# CHD4, DNA helicase, Sus scrofa

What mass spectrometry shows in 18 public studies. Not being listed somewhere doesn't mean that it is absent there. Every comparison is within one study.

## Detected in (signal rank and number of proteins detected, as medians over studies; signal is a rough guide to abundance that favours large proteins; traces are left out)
* granulosa cells [no. 110 of 3700 (2 studies, 100 to 110)]
* peripheral blood mononuclear cells [no. 410 of 2800 (1 study)]
* pancreatic ductal organoids [no. 1000 of 8300 (1 study)]
* anterior pituitary cells [no. 1000 of 6400 (1 study)]
* endometrium [no. 950 of 5100 (1 study)]
* IPEC-J2 cells [no. 740 of 2000 (1 study)]
* airway leukocytes [no. 940 of 2400 (1 study)]
* proximal colon [no. 1100 of 3500 (1 study)]
* IPEC-J2 cells (Sus scrofa with Salmonella enterica) [no. 910 of 2100 (1 study)]
* cecum [no. 1200 of 3500 (1 study)]
* ileum [no. 1200 of 3300 (1 study)]
* right atrium [no. 1500 of 5200 (1 study)]
* left ventricle [no. 1500 of 5000 (1 study)]
* left atrium [no. 1600 of 5200 (1 study)]
* right ventricle [no. 1600 of 5000 (1 study)]
* lung upper lobe [no. 1200 of 2900 (1 study)]
* lung lower lobe [no. 1400 of 3200 (1 study)]
* lung [no. 1900 of 6100 (1 study)]
* jejunum [no. 1500 of 3500 (1 study)]
* kidney [no. 1500 of 3300 (1 study)]
* lung [no. 1800 of 4600 (1 study)]
* distal colon [no. 1600 of 3200 (1 study)]
* pancreas [no. 2300 of 6500 (2 studies)]
* duodenum [no. 1700 of 3500 (1 study)]
* stomach fundus [no. 1500 of 2400 (1 study)]
* liver [no. 2600 of 5600 (1 study)]
* longissimus dorsi muscle [no. 2400 of 5100 (1 study)]

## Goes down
* longissimus dorsi muscle of large-body Lijiang pigs | 6 months vs 0 months old, large-body Lijiang pigs | 1.8-fold (n=3)